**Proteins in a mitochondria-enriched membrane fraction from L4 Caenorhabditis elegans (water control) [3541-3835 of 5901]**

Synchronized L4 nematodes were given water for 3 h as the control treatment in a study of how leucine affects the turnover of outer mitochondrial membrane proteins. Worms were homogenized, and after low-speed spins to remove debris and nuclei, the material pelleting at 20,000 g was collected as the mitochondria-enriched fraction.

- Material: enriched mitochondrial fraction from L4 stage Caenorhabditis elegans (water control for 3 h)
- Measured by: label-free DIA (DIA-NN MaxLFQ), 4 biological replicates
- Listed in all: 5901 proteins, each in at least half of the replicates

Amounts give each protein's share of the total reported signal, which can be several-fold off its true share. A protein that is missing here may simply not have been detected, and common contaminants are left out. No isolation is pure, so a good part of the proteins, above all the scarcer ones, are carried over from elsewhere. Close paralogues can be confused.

| Rank | Gene or accession | Description | Share (ppm) | Found in |
| --- | --- | --- | --- | --- |
| 3541 | nuaf-1 | Probable complex I intermediate-associated protein 30, mitochondrial | 16 | 4/4 |
| 3542 | Y37H9A.1a |  | 16 | 4/4 |
| 3543 | pdhk-2 | Probable [pyruvate dehydrogenase (acetyl-transferring)] kinase, mitochondrial | 16 | 4/4 |
| 3544 | R193.2 |  | 16 | 4/4 |
| 3545 | Y110A7A.10 |  | 16 | 4/4 |
| 3546 | T12B5.10 | F-box domain-containing protein | 16 | 4/4 |
| 3547 | fut-3 | Alpha-(1,3)-fucosyltransferase fut-3 | 16 | 4/4 |
| 3548 | T03D8.6a |  | 16 | 4/4 |
| 3549 | C38D4.4 |  | 15 | 4/4 |
| 3550 | R74.8a |  | 15 | 4/4 |
| 3551 | sbds-1 | Ribosome maturation protein SBDS | 15 | 4/4 |
| 3552 | T22F3.2a | USP domain-containing protein | 15 | 4/4 |
| 3553 | pad-1 | Protein pad-1 | 15 | 4/4 |
| 3554 | F57B9.7a |  | 15 | 4/4 |
| 3555 | M01A10.1 |  | 15 | 4/4 |
| 3556 | W02B12.11 | Beta-1,4-N-acetylgalactosaminyltransferase | 15 | 4/4 |
| 3557 | tdp-1 | Tar DNA-binding protein homolog 1 | 15 | 4/4 |
| 3558 | ckb-2 | Choline kinase B2 | 15 | 4/4 |
| 3559 | pps-1 | Bifunctional 3'-phosphoadenosine 5'-phosphosulfate synthase pps-1 | 15 | 4/4 |
| 3560 | R06B9.3 | Arrestin_C domain-containing protein | 15 | 4/4 |
| 3561 | R07E4.5 |  | 15 | 4/4 |
| 3562 | F55A4.8a | MFS domain-containing protein | 15 | 4/4 |
| 3563 | ZK455.8a | MFS domain-containing protein | 15 | 4/4 |
| 3564 | T07C12.9 |  | 15 | 4/4 |
| 3565 | pgal-1 | Probable peptidyl-alpha-hydroxyglycine alpha-amidating lyase pgal-1 | 15 | 4/4 |
| 3566 | C31B8.7 | Glycosyltransferase family 92 protein | 15 | 4/4 |
| 3567 | ctr-9 | RNA polymerase-associated protein CTR9 | 15 | 4/4 |
| 3568 | K10D6.2a |  | 15 | 4/4 |
| 3569 | F31F4.15a | FTH domain-containing protein | 15 | 4/4 |
| 3570 | M7.3 | SAM domain-containing protein | 15 | 4/4 |
| 3571 | C42C1.7a | Acyl_transf_3 domain-containing protein | 15 | 4/4 |
| 3572 | vps-16 | Vacuolar protein sorting-associated protein 16 homolog | 15 | 4/4 |
| 3573 | D2096.3 | P-type domain-containing protein | 15 | 4/4 |
| 3574 | F21D5.2a | OTU domain-containing protein | 15 | 4/4 |
| 3575 | K02B12.7 | Arf-GAP domain-containing protein | 15 | 4/4 |
| 3576 | bca-1 | Beta carbonic anhydrase 1 | 15 | 4/4 |
| 3577 | C12D5.7 | Cytochrome P450 family | 15 | 4/4 |
| 3578 | Y44E3A.3 | Thioredoxin | 15 | 4/4 |
| 3579 | usp-48 | Ubiquitin carboxyl-terminal hydrolase usp-48 | 15 | 4/4 |
| 3580 | Y14H12B.1a |  | 15 | 4/4 |
| 3581 | F10E7.8a | DUF3402 domain-containing protein | 15 | 4/4 |
| 3582 | K07F5.13a | Nup54 domain-containing protein | 15 | 4/4 |
| 3583 | T06D10.1 |  | 15 | 4/4 |
| 3584 | T05H4.1 | PlsC domain-containing protein | 15 | 4/4 |
| 3585 | Y105E8A.17a |  | 15 | 4/4 |
| 3586 | F30H5.3 |  | 15 | 4/4 |
| 3587 | T14D7.2 | Acyl_transf_3 domain-containing protein | 15 | 4/4 |
| 3588 | nprt-1 | Nicotinate phosphoribosyltransferase | 15 | 4/4 |
| 3589 | K11D12.4 | Carn_acyltransf domain-containing protein | 15 | 4/4 |
| 3590 | T23E7.2a |  | 15 | 4/4 |
| 3591 | W09D10.5a |  | 15 | 4/4 |
| 3592 | K08F9.2 | ANAPC4_WD40 domain-containing protein | 15 | 4/4 |
| 3593 | Y11D7A.9 |  | 15 | 4/4 |
| 3594 | tps-1 | Alpha,alpha-trehalose-phosphate synthase [UDP-forming] 1 | 15 | 4/4 |
| 3595 | pfd-2 | Prefoldin subunit 2 | 15 | 4/4 |
| 3596 | znfx-1 | NFX1-type zinc finger-containing protein 1 homolog | 15 | 4/4 |
| 3597 | D1069.2a | Transgelin | 15 | 4/4 |
| 3598 | K08B12.1 | Lipase_3 domain-containing protein | 15 | 4/4 |
| 3599 | nep-2 | Neprilysin-2 | 15 | 4/4 |
| 3600 | Y48E1B.8 | Nucleotid_trans domain-containing protein | 15 | 4/4 |
| 3601 | K09A9.4 | Ubiquitin carboxyl-terminal hydrolase | 15 | 4/4 |
| 3602 | C30B5.4 | RRM domain-containing protein | 15 | 4/4 |
| 3603 | nhr-35 | Nuclear hormone receptor family member nhr-35 | 15 | 4/4 |
| 3604 | T03G6.3 |  | 15 | 4/4 |
| 3605 | K12G11.1 | STAS domain-containing protein | 15 | 4/4 |
| 3606 | unc-51 | Serine/threonine-protein kinase unc-51 | 15 | 4/4 |
| 3607 | taf-5 | Transcription initiation factor TFIID subunit 5 | 15 | 4/4 |
| 3608 | fem-1 | Sex-determining protein fem-1 | 15 | 4/4 |
| 3609 | F49E10.2b |  | 15 | 4/4 |
| 3610 | Y53C12A.10 | tRNA-uridine aminocarboxypropyltransferase | 15 | 4/4 |
| 3611 | dve-1 | Homeobox protein dve-1 | 15 | 4/4 |
| 3612 | F41E7.5 |  | 15 | 4/4 |
| 3613 | K11C4.5a |  | 15 | 4/4 |
| 3614 | nsun-4 | 5-cytosine rRNA methyltransferase nsun-4 | 15 | 4/4 |
| 3615 | lys-7 | Lysozyme-like protein 7 | 15 | 4/4 |
| 3616 | F48E8.4 | MRH domain-containing protein | 15 | 4/4 |
| 3617 | bbln-1 | Bublin coiled-coil protein | 15 | 4/4 |
| 3618 | ZC8.3 | MYND-type domain-containing protein | 15 | 4/4 |
| 3619 | haao-1 | 3-hydroxyanthranilate 3,4-dioxygenase | 15 | 4/4 |
| 3620 | C04H5.1 | Multifunctional methyltransferase subunit TRM112-like protein | 15 | 4/4 |
| 3621 | ZK270.1 | SSD domain-containing protein | 15 | 4/4 |
| 3622 | vha-7 | V-type proton ATPase 116 kDa subunit a 4 | 15 | 4/4 |
| 3623 | him-10 | Kinetochore protein Nuf2 homolog | 15 | 4/4 |
| 3624 | K10D3.4 |  | 15 | 4/4 |
| 3625 | H10E21.4 |  | 15 | 4/4 |
| 3626 | Y116A8C.27a |  | 15 | 4/4 |
| 3627 | R07G3.3a |  | 15 | 4/4 |
| 3628 | F46B6.3a | Smg4_UPF3 domain-containing protein | 15 | 4/4 |
| 3629 | Y38F1A.9 | Ig-like domain-containing protein | 15 | 4/4 |
| 3630 | Y61A9LA.3a |  | 15 | 4/4 |
| 3631 | F35H10.10 | G_PROTEIN_RECEP_F3_4 domain-containing protein | 15 | 4/4 |
| 3632 | Y34B4A.7 |  | 15 | 4/4 |
| 3633 | F59G1.8a |  | 15 | 3/4 |
| 3634 | T25B9.7 | Glucuronosyltransferase | 15 | 4/4 |
| 3635 | kin-20 | Casein kinase I isoform delta | 15 | 4/4 |
| 3636 | sqv-5 | Chondroitin sulfate synthase sqv-5 | 15 | 4/4 |
| 3637 | nol-9 | Polynucleotide 5'-hydroxyl-kinase nol-9 | 15 | 4/4 |
| 3638 | ZK550.4 | HTH TFE\/IIEalpha-type domain-containing protein | 15 | 4/4 |
| 3639 | F07A11.5 | Ribokinase | 15 | 4/4 |
| 3640 | hoe-1 | Zinc phosphodiesterase ELAC protein 2 homolog | 15 | 4/4 |
| 3641 | M142.8 | Protein-lysine N-methyltransferase M142.8 | 15 | 4/4 |
| 3642 | F43H9.1a |  | 15 | 4/4 |
| 3643 | Y42G9A.6a | ABC transporter domain-containing protein | 15 | 4/4 |
| 3644 | ani-1 | Anillin-like protein 1 | 15 | 4/4 |
| 3645 | dys-1 | Dystrophin-1 | 15 | 4/4 |
| 3646 | R07B7.6a |  | 15 | 4/4 |
| 3647 | F46C3.3a |  | 15 | 4/4 |
| 3648 | strl-1 | Steroidogenic acute regulatory-like protein 1 | 14 | 4/4 |
| 3649 | tnc-2 | Troponin C, isoform 2 | 14 | 4/4 |
| 3650 | dkf-1 | Serine/threonine-protein kinase dkf-1 | 14 | 4/4 |
| 3651 | fbxl-3 | Putative RNA-binding protein EEED8.10 | 14 | 4/4 |
| 3652 | F56H1.7 |  | 14 | 4/4 |
| 3653 | Y76A2B.5 |  | 14 | 4/4 |
| 3654 | unc-112 | Protein unc-112 | 14 | 4/4 |
| 3655 | Y106G6H.6a |  | 14 | 4/4 |
| 3656 | pfs-2 | pre-mRNA 3' end processing protein pfs-2 | 14 | 4/4 |
| 3657 | Y6B3B.9a |  | 14 | 4/4 |
| 3658 | scpl-1 | CTD small phosphatase-like protein 1 | 14 | 4/4 |
| 3659 | C05D2.4a |  | 14 | 4/4 |
| 3660 | C25H3.11a | Ricin B-type lectin domain-containing protein | 14 | 4/4 |
| 3661 | Y55F3AM.4a | Autophagy_act_C domain-containing protein | 14 | 4/4 |
| 3662 | C27F2.5 | Vacuolar-sorting protein SNF8 | 14 | 4/4 |
| 3663 | ZC513.4 | Valine--tRNA ligase | 14 | 4/4 |
| 3664 | metl-1 | tRNA (guanine-N(7)-)-methyltransferase | 14 | 4/4 |
| 3665 | C36A4.4 | Probable UDP-N-acetylglucosamine pyrophosphorylase | 14 | 4/4 |
| 3666 | C02F4.1 |  | 14 | 4/4 |
| 3667 | C34F6.10a |  | 14 | 4/4 |
| 3668 | F08F3.4 | Epimerase domain-containing protein | 14 | 4/4 |
| 3669 | smu-1 | Smu-1 suppressor of mec-8 and unc-52 protein | 14 | 4/4 |
| 3670 | gld-2 | Poly(A) RNA polymerase gld-2 | 14 | 4/4 |
| 3671 | dhs-21 | L-xylulose reductase | 14 | 4/4 |
| 3672 | C52G5.2 | THAP4_heme-bd domain-containing protein | 14 | 4/4 |
| 3673 | vps-11 | Vacuolar protein sorting-associated protein 11 homolog | 14 | 4/4 |
| 3674 | cdk-5 | Cyclin-dependent-like kinase 5 | 14 | 4/4 |
| 3675 | T12A2.7 | Pre-mRNA-splicing factor SPF27 | 14 | 4/4 |
| 3676 | gex-2 | Cytoplasmic FMR1-interacting protein homolog | 14 | 4/4 |
| 3677 | C56G2.3 | Uncharacterized protein C56G2.3 | 14 | 4/4 |
| 3678 | Y73B6BR.1a |  | 14 | 4/4 |
| 3679 | C34H4.1a |  | 14 | 4/4 |
| 3680 | ppfr-4 | Serine/threonine-protein phosphatase 4 regulatory subunit ppfr-4 | 14 | 4/4 |
| 3681 | Y47D7A.5 | Ground-like domain-containing protein | 14 | 4/4 |
| 3682 | R144.11 |  | 14 | 4/4 |
| 3683 | Y51F10.3a | EGF-like domain-containing protein | 14 | 4/4 |
| 3684 | F18E2.1a | Purple acid phosphatase | 14 | 4/4 |
| 3685 | Y71H2B.2 | Phosphorylated adapter RNA export protein | 14 | 4/4 |
| 3686 | Y116A8C.26a |  | 14 | 4/4 |
| 3687 | cul-5 | Cullin-5 | 14 | 4/4 |
| 3688 | Y26E6A.3 |  | 14 | 4/4 |
| 3689 | C18E3.5 | WD_REPEATS_REGION domain-containing protein | 14 | 4/4 |
| 3690 | F52B5.3 |  | 14 | 4/4 |
| 3691 | F53H8.1 | MHD domain-containing protein | 14 | 4/4 |
| 3692 | K09E9.3a |  | 14 | 4/4 |
| 3693 | pan-1 | P-granule-associated novel protein 1 | 14 | 4/4 |
| 3694 | B0513.1a |  | 14 | 4/4 |
| 3695 | F55F8.4 | Cir_N domain-containing protein | 14 | 4/4 |
| 3696 | Y39A1A.21 | ATP synthase subunit C lysine N-methyltransferase | 14 | 4/4 |
| 3697 | F11A10.5 | Protein ST7 homolog | 14 | 4/4 |
| 3698 | Y111B2A.12a | WD_REPEATS_REGION domain-containing protein | 14 | 4/4 |
| 3699 | T09B4.5 |  | 14 | 4/4 |
| 3700 | Y48G9A.4b |  | 14 | 4/4 |
| 3701 | Y54E10BR.1a | GPI ethanolamine phosphate transferase 1 | 14 | 4/4 |
| 3702 | lect-2 | Leukocyte cell-derived chemotaxin-2 homolog | 14 | 4/4 |
| 3703 | vms-1 | tRNA endonuclease vms-1 | 14 | 4/4 |
| 3704 | ZK858.5 | TM2 domain-containing protein ZK858.5 | 14 | 4/4 |
| 3705 | rod-1 | Kinetochore-associated protein rod-1 | 14 | 4/4 |
| 3706 | rnf-121 | E3 ubiquitin ligase rnf-121 | 14 | 4/4 |
| 3707 | C46E10.4 |  | 14 | 4/4 |
| 3708 | air-2 | Aurora/IPL1-related protein kinase 2 | 14 | 4/4 |
| 3709 | Y44F5A.1 | WD repeat-containing protein 55 | 14 | 4/4 |
| 3710 | T26C5.2 |  | 14 | 4/4 |
| 3711 | asd-2 | RNA-binding protein asd-2 | 14 | 4/4 |
| 3712 | K07E3.1 |  | 14 | 4/4 |
| 3713 | tofu-1 | Schlafen-like protein 1 | 14 | 4/4 |
| 3714 | F59C6.4 | Ribosomal RNA-processing protein 40 | 14 | 4/4 |
| 3715 | Y48G8AL.14 | Clat_adaptor_s domain-containing protein | 14 | 4/4 |
| 3716 | cpsf-1 | Probable cleavage and polyadenylation specificity factor subunit 1 | 14 | 4/4 |
| 3717 | Y56A3A.7a |  | 14 | 4/4 |
| 3718 | C34D4.12a | Peptidyl-prolyl cis-trans isomerase | 14 | 4/4 |
| 3719 | Y56A3A.31a |  | 14 | 4/4 |
| 3720 | F42G10.1 |  | 14 | 4/4 |
| 3721 | pph-5 | Serine/threonine-protein phosphatase 5 | 14 | 4/4 |
| 3722 | ZK593.3 |  | 14 | 4/4 |
| 3723 | C47B2.9 | S4 domain-containing protein | 14 | 4/4 |
| 3724 | Y14H12B.2 | SPK domain-containing protein | 14 | 4/4 |
| 3725 | npp-15 | Nuclear pore complex protein 15 | 14 | 4/4 |
| 3726 | Y47D3A.27 |  | 14 | 4/4 |
| 3727 | dbr-1 | Lariat debranching enzyme | 14 | 4/4 |
| 3728 | Y44E3A.4 |  | 14 | 4/4 |
| 3729 | ZK1248.10 |  | 14 | 4/4 |
| 3730 | F09E5.17 |  | 14 | 4/4 |
| 3731 | F25B3.1 |  | 14 | 4/4 |
| 3732 | ifa-4 | Intermediate filament protein ifa-4 | 14 | 4/4 |
| 3733 | F55F3.2a | Carboxylic ester hydrolase | 14 | 3/4 |
| 3734 | K11D9.3 | MFS domain-containing protein | 14 | 4/4 |
| 3735 | F52C9.7 |  | 14 | 4/4 |
| 3736 | T22E5.2b | Amino acid transporter | 14 | 4/4 |
| 3737 | eral-1 | GTPase Era, mitochondrial | 14 | 4/4 |
| 3738 | hint-1 | Histidine triad nucleotide-binding protein 1 | 14 | 4/4 |
| 3739 | F45D11.14 |  | 14 | 3/4 |
| 3740 | F22D6.12 |  | 14 | 4/4 |
| 3741 | H06I04.6b | CX domain-containing protein | 14 | 4/4 |
| 3742 | JC8.5a |  | 14 | 4/4 |
| 3743 | hil-2 | Histone H1.2 | 14 | 4/4 |
| 3744 | cnnm-3 | Metal transporter cnnm-3 | 14 | 4/4 |
| 3745 | rpap-2 | Putative RNA polymerase II subunit B1 CTD phosphatase rpap-2 | 14 | 4/4 |
| 3746 | Y37E11AR.5a | Glucuronosyltransferase | 14 | 4/4 |
| 3747 | rgr-1 | Mediator of RNA polymerase II transcription subunit 14 | 14 | 4/4 |
| 3748 | vps-26 | Vacuolar protein sorting-associated protein 26 | 14 | 4/4 |
| 3749 | ZK180.6a |  | 14 | 4/4 |
| 3750 | H37A05.1 | LNS2 domain-containing protein | 14 | 4/4 |
| 3751 | cpi-1 | Cystatin cpi-1 | 14 | 4/4 |
| 3752 | wht-1 | ABC transporter ATP-binding protein/permease wht-1 | 13 | 4/4 |
| 3753 | F35G2.1a | Sulfhydryl oxidase | 13 | 4/4 |
| 3754 | C53D6.7 | Galectin | 13 | 4/4 |
| 3755 | daf-2 | Insulin-like receptor | 13 | 4/4 |
| 3756 | F10D11.6a | BPI2 domain-containing protein | 13 | 4/4 |
| 3757 | Y47G6A.23a | FSA_C domain-containing protein | 13 | 4/4 |
| 3758 | Y54F10AM.10 |  | 13 | 4/4 |
| 3759 | gcs-1 | Glutamate--cysteine ligase | 13 | 4/4 |
| 3760 | C45G7.5 |  | 13 | 4/4 |
| 3761 | cdc-73 | Cell division cycle protein 73 | 13 | 4/4 |
| 3762 | egl-3 | Neuroendocrine convertase 2 | 13 | 4/4 |
| 3763 | rfth-1 | Man(5)GlcNAc(2)-PP-dolichol translocation protein RFT1 | 13 | 4/4 |
| 3764 | spr-2 | Suppressor of presenilin-2 | 13 | 4/4 |
| 3765 | D2021.2a | Palmitoyltransferase | 13 | 4/4 |
| 3766 | W09D10.4 | Protein phosphatase | 13 | 4/4 |
| 3767 | K08C9.4 | Col_cuticle_N domain-containing protein | 13 | 4/4 |
| 3768 | F53F10.5 |  | 13 | 4/4 |
| 3769 | Y48G9A.8 | PIPK domain-containing protein | 13 | 4/4 |
| 3770 | T06A4.3a | ShKT domain-containing protein | 13 | 3/4 |
| 3771 | cdk-12 | Cyclin-dependent kinase 12 | 13 | 4/4 |
| 3772 | F29B9.8 |  | 13 | 3/4 |
| 3773 | C39D10.8a | DUF4440 domain-containing protein | 13 | 4/4 |
| 3774 | F10D2.10 |  | 13 | 4/4 |
| 3775 | C05C8.1a | ATP synthase subunit s, mitochondrial | 13 | 4/4 |
| 3776 | C18E3.6a | C-CAP\/cofactor C-like domain-containing protein | 13 | 4/4 |
| 3777 | C11D2.4 | Queuosine salvage protein | 13 | 4/4 |
| 3778 | glh-3 | ATP-dependent RNA helicase glh-3 | 13 | 3/4 |
| 3779 | F56A8.6 | RRM domain-containing protein | 13 | 4/4 |
| 3780 | F58F9.4 |  | 13 | 4/4 |
| 3781 | svop-1 | Putative transporter svop-1 | 13 | 4/4 |
| 3782 | col-155 | Putative cuticle collagen 155 | 13 | 4/4 |
| 3783 | R02D3.5 |  | 13 | 4/4 |
| 3784 | dhfr-1 | Putative dihydrofolate reductase | 13 | 4/4 |
| 3785 | F49E2.2a | SH3 domain-containing protein | 13 | 4/4 |
| 3786 | T01B10.2 |  | 13 | 4/4 |
| 3787 | B0238.11 |  | 13 | 4/4 |
| 3788 | K07F5.14 |  | 13 | 4/4 |
| 3789 | C34F6.1 |  | 13 | 4/4 |
| 3790 | R13A5.9 | MFS_1_like domain-containing protein | 13 | 4/4 |
| 3791 | D1054.3a | SGS domain-containing protein | 13 | 4/4 |
| 3792 | Y48A5A.1 | Protein SHQ1 homolog | 13 | 4/4 |
| 3793 | F58B3.4 | NUC153 domain-containing protein | 13 | 4/4 |
| 3794 | Y40G12A.1 | Ubiquitin carboxyl-terminal hydrolase | 13 | 3/4 |
| 3795 | T03F1.10 |  | 13 | 4/4 |
| 3796 | Y39G10AR.13a | INCENP_ARK-bind domain-containing protein | 13 | 4/4 |
| 3797 | R13H4.2a |  | 13 | 4/4 |
| 3798 | Y116A8C.13a |  | 13 | 4/4 |
| 3799 | F26D2.2 |  | 13 | 4/4 |
| 3800 | T26C5.3a |  | 13 | 4/4 |
| 3801 | F10A3.17 | FTH domain-containing protein | 13 | 4/4 |
| 3802 | Y65B4BM.3 | DB domain-containing protein | 13 | 4/4 |
| 3803 | M04C9.3a |  | 13 | 4/4 |
| 3804 | R05D8.8 |  | 13 | 4/4 |
| 3805 | H28G03.1a |  | 13 | 4/4 |
| 3806 | K08E7.8a |  | 13 | 4/4 |
| 3807 | H38K22.1 |  | 13 | 4/4 |
| 3808 | F57C9.4a |  | 13 | 4/4 |
| 3809 | C34B7.2 | SAC domain-containing protein | 13 | 4/4 |
| 3810 | K01A2.5a | AB hydrolase-1 domain-containing protein | 13 | 4/4 |
| 3811 | kcmf-1 | E3 ubiquitin-protein ligase kcmf-1 | 13 | 4/4 |
| 3812 | D1022.7a | FYVE-type domain-containing protein | 13 | 4/4 |
| 3813 | mig-14 | Protein wntless homolog | 13 | 4/4 |
| 3814 | B0205.4 | L-Fucosyltransferase | 13 | 4/4 |
| 3815 | ZK381.1a | HORMA domain-containing protein | 13 | 4/4 |
| 3816 | F25B5.5 | CDK5RAP1-like protein | 13 | 4/4 |
| 3817 | cyp-44A1 | Probable cytochrome P450 CYP44 | 13 | 4/4 |
| 3818 | sig-7 | Peptidyl-prolyl cis-trans isomerase sig-7 | 13 | 4/4 |
| 3819 | C13B7.6 |  | 13 | 4/4 |
| 3820 | ZK856.10 |  | 13 | 4/4 |
| 3821 | Y75B8A.14 | GPN-loop GTPase 3 | 13 | 4/4 |
| 3822 | nep-1 | Neprilysin-1 | 13 | 4/4 |
| 3823 | T10B10.3a |  | 13 | 4/4 |
| 3824 | gad-3 | Probable aldehyde oxidase gad-3 | 13 | 4/4 |
| 3825 | Y54G2A.45a | Lipase_3 domain-containing protein | 13 | 4/4 |
| 3826 | Y71H2AM.3 | E3 ubiquitin-protein ligase E3D | 13 | 4/4 |
| 3827 | djr-1.1 | Glutathione-independent glyoxalase DJR-1.1 | 13 | 4/4 |
| 3828 | nhl-1 | RING finger protein nhl-1 | 13 | 4/4 |
| 3829 | mdt-8 | Mediator of RNA polymerase II transcription subunit 8 | 13 | 4/4 |
| 3830 | R12C12.5 |  | 13 | 4/4 |
| 3831 | C03H12.1a |  | 13 | 4/4 |
| 3832 | crn-7 | Cell-death-related nuclease 7 | 13 | 4/4 |
| 3833 | T12B3.4a |  | 13 | 4/4 |
| 3834 | Y105E8A.21a |  | 13 | 4/4 |
| 3835 | hmp-2 | Beta-catenin-like protein hmp-2 | 13 | 4/4 |